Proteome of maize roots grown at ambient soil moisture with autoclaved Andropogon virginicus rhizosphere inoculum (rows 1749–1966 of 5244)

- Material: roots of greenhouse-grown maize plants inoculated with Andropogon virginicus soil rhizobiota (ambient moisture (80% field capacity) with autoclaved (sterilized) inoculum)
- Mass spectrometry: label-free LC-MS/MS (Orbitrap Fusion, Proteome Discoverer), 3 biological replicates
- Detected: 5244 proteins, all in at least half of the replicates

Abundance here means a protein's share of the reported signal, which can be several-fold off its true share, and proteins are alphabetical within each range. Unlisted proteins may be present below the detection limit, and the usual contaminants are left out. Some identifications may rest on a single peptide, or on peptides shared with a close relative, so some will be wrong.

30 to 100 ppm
id	protein name
A0A317Y3T1	Transmembrane 9 superfamily member
A0A317Y633	Non-reducing end alpha-L-arabinofuranosidase
A0A317YBA7	Cytochrome c oxidase subunit 5C
A0A3L6DNM2	submitted name: Farnesyl pyrophosphate synthase
A0A3L6DPK4	submitted name: 40S ribosomal protein S5-1
A0A3L6DRZ7	submitted name: REF/SRPP-like protein
A0A3L6DYL2	Signal recognition particle subunit SRP68
A0A3L6E101	submitted name: Developmentally-regulated G-protein 3
A0A3L6EBP3	Non-specific serine/threonine protein kinase
A0A3L6F698	ATP citrate synthase
A0A3L6F7Z0	Proteasome subunit alpha type
A0A3L6FTX0	Phosphomannomutase
A0A3L6G088	Dirigent protein
A0A3L6G6S3	submitted name: Putative membrane protein
A0A3L6G939	submitted name: Vacuolar protein sorting-associated protein 26A
ABCF3_1	submitted name: ABC transporter F family member 3
AMADH1B	Aminoaldehyde dehydrogenase 1b
At1g06900	submitted name: Nardilysin-like
At1g75140	submitted name: Putative membrane protein
At4g12130	submitted name: Putative transferase
At5g18500_2	submitted name: Putative receptor-like protein kinase
At5g49945_1	DUF1682 family protein
B4FB06	aminodeoxychorismate lyase
B4G1X9	AAA domain-containing protein
B6SJQ5	submitted name: Histone H3
B6SM71	Wound-induced basic protein
B6SN23	submitted name: Negatively light-regulated protein
B6SNQ2	Glycosyltransferase
B6SRN0	submitted name: Transposon protein
B6SY37	submitted name: VHS and GAT domain protein
B6T777	Uncharacterized protein
B6TC80	submitted name: Serine carboxypeptidase 1
B6TEK7	Reticulon-like protein
B6TEM6	Acyl carrier protein
B6TKR7	Dirigent protein
B6TLW2	Nucleoside diphosphate kinase
B6TNL1	submitted name: Protein disulfide isomerase
B6TPE1	ribose-phosphate diphosphokinase
B6TQ59	Allene-oxide cyclase
B6TUB1	NADH dehydrogenase [ubiquinone] iron-sulfur protein 4, mitochondrial
B6U0X3	Glycosyltransferase
B6U4S2	submitted name: Tubulin--tyrosine ligase-like protein 12
B6UCK4	submitted name: Catalytic/ ligase
B6UDG4	Malic enzyme
B6UEK3	ARM repeat superfamily protein
C0HHB1	Carboxypeptidase
C0P422	Uncharacterized protein
C0P6I5	Polygalacturonase
C0PNT5	UBC core domain-containing protein
C4J2T5	Non-reducing end alpha-L-arabinofuranosidase
CLPC2_0	submitted name: Chaperone protein ClpC2, chloroplastic
CXE15_0	submitted name: Putative carboxylesterase 15
CXE17_1	submitted name: Putative carboxylesterase 17
DIR2	Dirigent protein
DRT102	submitted name: DNA damage-repair/toleration protein DRT102
EIF5_1	submitted name: Eukaryotic translation initiation factor 5
EP1	submitted name: Epidermis-specific secreted glycoprotein EP1
FLA11_1	submitted name: Fasciclin-like arabinogalactan protein 11
Galm_1	Aldose 1-epimerase
GC5_0	submitted name: Golgin candidate 5
GLN2	Glutamine synthetase
gs	Glutathione synthetase
HEBP2_1	submitted name: Heme-binding protein 2
LOC100191375	submitted name: Membrane-associated protein VIPP1 chloroplastic
LOC100191655	submitted name: KH domain-containing protein
LOC100191935	submitted name: VIP1 protein
LOC100192535	Protein-serine/threonine phosphatase
LOC100192719	submitted name: Sm-like protein LSM6A
LOC100192903	U2 snRNP auxiliary factor large subunit
LOC100193614	Glutamate dehydrogenase
LOC100193822	H/ACA ribonucleoprotein complex subunit
LOC100194123	submitted name: Transmembrane emp24 domain-containing protein p24beta2
LOC100194315	t-SNARE coiled-coil homology domain-containing protein
LOC100194408	submitted name: Exosome complex exonuclease RRP44 homolog A
LOC100217007	submitted name: Retinol dehydrogenase 14
LOC100217251	30S ribosomal protein S8, chloroplastic
LOC100272249	submitted name: AP-4 complex subunit mu
LOC100272523	GDT1 family protein
LOC100272807	submitted name: 25.3 kDa vesicle transport protein
LOC100273178	FRIGIDA-like protein
LOC100273308	submitted name: Gamma-soluble NSF attachment protein
LOC100273579	Phenylalanine ammonia-lyase
LOC100274007	submitted name: Receptor-like protein kinase FERONIA
LOC100276862	DUF1338 domain-containing protein
LOC100278319	submitted name: Cell division control protein 48 homolog D
LOC100279567	NAD(P)H dehydrogenase (quinone)
LOC100279728	submitted name: Eukaryotic translation initiation factor 2 subunit alpha
LOC100280205	submitted name: DNAJ heat shock N-terminal domain-containing protein
LOC100280321	Cysteine synthase
LOC100280947	submitted name: Cytidine/deoxycytidylate deaminase family protein
LOC100281121	Glycosyltransferase
LOC100281695	3-hydroxyacyl-CoA dehydrogenase
LOC100281706	submitted name: Heat shock 70 kDa protein 8
LOC100282045	Small nuclear ribonucleoprotein E
LOC100282083	submitted name: Methionyl-tRNA synthetase
LOC100282216	submitted name: HSP20-like chaperones superfamily protein
LOC100282286	submitted name: Oligosaccharide transporter
LOC100282444	Glycylpeptide N-tetradecanoyltransferase
LOC100282448	submitted name: NAD(P)-binding Rossmann-fold superfamily protein
LOC100282544	V-type proton ATPase subunit G
LOC100282681	submitted name: Chaperonin
LOC100282717	40S ribosomal protein S3a
LOC100282953	submitted name: 40S ribosomal protein S17-4
LOC100282978	submitted name: Riboflavin synthase alpha chain
LOC100283140	submitted name: 14-3-3-like protein
LOC100283229	submitted name: Copper ion binding protein
LOC100283380	submitted name: Elongation factor 1-delta 1
LOC100283476	submitted name: AP-2 complex subunit mu
LOC100283826	submitted name: Cysteine protease 1
LOC100283981	Proteasome subunit beta
LOC100284103	Pyruvate dehydrogenase E1 component subunit beta
LOC100284633	submitted name: Prefoldin subunit 5
LOC100284812	GrpE protein homolog
LOC100284953	submitted name: Galactokinase
LOC100285512	Cytochrome b561 and DOMON domain-containing protein
LOC100285646	submitted name: Syntaxin 132
LOC100286248	submitted name: Pop3 peptide
LOC100286384	submitted name: AKIN gamma
LOC100304297	submitted name: Putative plastid-lipid-associated protein 13 chloroplastic
LOC100381485	submitted name: ARP protein (REF)
LOC100381906	Elongation factor G, mitochondrial
LOC100382060	Vesicle-fusing ATPase
LOC100382295	UTP--glucose-1-phosphate uridylyltransferase
LOC100382297	Glycine-rich protein
LOC100382679	submitted name: Outer envelope pore protein 24A chloroplastic
LOC100384434	submitted name: Calcium-dependent lipid-binding (CaLB domain) family protein
LOC100502254	Adenylate kinase
LOC101027215	Reticulon-like protein
LOC103629626	NADH:ubiquinone reductase (non-electrogenic)
LOC103632922	submitted name: Aspartyl protease AED1
LOC103633092	Pantothenate kinase 2
LOC103633204	Glycosyltransferase
LOC103634999	submitted name: p-loop containing nucleoside triphosphate hydrolase superfamily protein
LOC103636535	Neuronal acetylcholine receptor subunit alpha-5
LOC103638138	submitted name: Histone H1
LOC103641822	Polyadenylate-binding protein
LOC103646271	Leucine zipper-EF-hand-containing transmembrane protein 1
LOC103653246	submitted name: Thiaminase1
LOC542213	Cysteine proteinase inhibitor
LOC542519	Peptidylprolyl isomerase
LOC542746	Glutamine synthetase
LOC732740	submitted name: Serine/threonine-protein phosphatase 2A 65 kDa regulatory subunit A beta isoform
LOC732803	Tryptophan synthase
MAO1B_1	submitted name: 1-aminocyclopropane-1-carboxylate oxidase
MPK6-2	Mitogen-activated protein kinase
MYO1	submitted name: Unconventional myosin heavy chain
nad1	NADH-ubiquinone oxidoreductase chain 1
NGR_a02140_0	Uncharacterized protein y4oV
NSP5	submitted name: Nitrile-specifier protein 5
OPR5	submitted name: 12-oxo-phytodienoic acid reductase
Os02g0794700_3	submitted name: Leucine aminopeptidase 2, chloroplastic
Os04g0119400	Pyruvate dehydrogenase E1 component subunit alpha
PAG1_1	Proteasome subunit alpha type
PAP2_2	submitted name: Putative plastid-lipid-associated protein 2, chloroplastic
PER70	Peroxidase 70
PHYB_2	Phytochrome
PIP2-6	Aquaporin PIP2-6
PLC2_0	Phosphoinositide phospholipase C
PLDDELTA_0	Phospholipase D
pr6	submitted name: Pathogenesis-related protein 6
PUB1_1	submitted name: Putative ubiquitin conjugation factor E4
PVA42_0	submitted name: Vesicle-associated protein 4-2
RPL26A_3	submitted name: 60S ribosomal protein L26-1
SKU5_2	submitted name: Monocopper oxidase-like protein SKU5
SSI2_0	submitted name: Stearoyl-[acyl-carrier-protein] 9-desaturase 2, chloroplastic
surE_0	submitted name: 5'-nucleotidase SurE
TIF3K1_0	Eukaryotic translation initiation factor 3 subunit K
TPS6	(S)-beta-macrocarpene synthase
VDAC5_1	submitted name: Mitochondrial outer membrane protein porin 5
ZEAMMB73_Zm00001d002103	submitted name: 3-oxoacyl-[acyl-carrier-protein] synthase III chloroplastic
ZEAMMB73_Zm00001d002325	Uncharacterized protein
ZEAMMB73_Zm00001d002611	submitted name: Copper chaperone for superoxide dismutase
ZEAMMB73_Zm00001d002853	submitted name: Putative beta-D-xylosidase 6
ZEAMMB73_Zm00001d003884	AP2/ERF domain-containing protein
ZEAMMB73_Zm00001d004052	submitted name: 60S ribosomal protein L35
ZEAMMB73_Zm00001d007301	Protein disulfide-isomerase
ZEAMMB73_Zm00001d010324	Cation-transporting ATPase
ZEAMMB73_Zm00001d011241	submitted name: Hsp20/alpha crystallin family protein
ZEAMMB73_Zm00001d011411	Beta-adaptin-like protein
ZEAMMB73_Zm00001d012667	submitted name: Putative serine peptidase S28 family protein
ZEAMMB73_Zm00001d013098	submitted name: Aldehyde oxidase2
ZEAMMB73_Zm00001d020780	submitted name: Glutathione transferase23
ZEAMMB73_Zm00001d023218	Clathrin heavy chain
ZEAMMB73_Zm00001d023795	HECT-type E3 ubiquitin transferase
ZEAMMB73_Zm00001d024573	submitted name: Prefoldin subunit 2
ZEAMMB73_Zm00001d024755	submitted name: PTI1-like tyrosine-protein kinase 3
ZEAMMB73_Zm00001d029012	submitted name: Leucine-rich repeat protein kinase family protein
ZEAMMB73_Zm00001d029454	submitted name: Sterol-4-alpha-carboxylate 3-dehydrogenase, decarboxylating
ZEAMMB73_Zm00001d030266	1,3-beta-glucan synthase
ZEAMMB73_Zm00001d030471	submitted name: Alpha-L-fucosidase 2
ZEAMMB73_Zm00001d033707	submitted name: Microsomal glutathione S-transferase 3
ZEAMMB73_Zm00001d036151	Eukaryotic translation initiation factor 4C
ZEAMMB73_Zm00001d036933	submitted name: Aldehyde dehydrogenase family 2 member C4
ZEAMMB73_Zm00001d039458	submitted name: Transducin family protein / WD-40 repeat family protein
ZEAMMB73_Zm00001d041553	submitted name: Osmotin-like protein
ZEAMMB73_Zm00001d041772	Glutathione transferase
ZEAMMB73_Zm00001d047191	submitted name: Putative SAP DNA-binding domain family protein isoform 1
ZEAMMB73_Zm00001d047271	Small nuclear ribonucleoprotein G
ZEAMMB73_Zm00001d048201	Myo-inositol 1-phosphate synthase
ZEAMMB73_Zm00001d048338	submitted name: Calcium-binding EF hand family protein
ZEAMMB73_Zm00001d049348	ADP-ribosylation factor 1
ZEAMMB73_Zm00001d049873	Ubiquitinyl hydrolase 1
ZEAMMB73_Zm00001d053572	submitted name: RNA-binding (RRM/RBD/RNP motifs) family protein
Zm00014a_001676	submitted name: Putative LRR receptor-like serine/threonine-protein kinase
Zm00014a_004778	submitted name: Eukaryotic translation initiation factor isoform 4G-1
Zm00014a_005580	submitted name: Clathrin interactor EPSIN 2
Zm00014a_011577	Neutral ceramidase
Zm00014a_016776	submitted name: Putative LRR receptor-like serine/threonine-protein kinase
Zm00014a_018457	FRIGIDA-like protein
Zm00014a_019794	LEA_2 domain-containing protein
Zm00014a_023997	Peroxidase
Zm00014a_026693	Coatomer subunit alpha
Zm00014a_027693	PB1 domain-containing protein
Zm00014a_031614	submitted name: 60S ribosomal protein L17
Zm00014a_038311	Uncharacterized protein
Zm00014a_038403	submitted name: Sterol 3-beta-glucosyltransferase UGT80A2
Zm00014a_041159	Citrate synthase
Zm00014a_041161	Lipoxygenase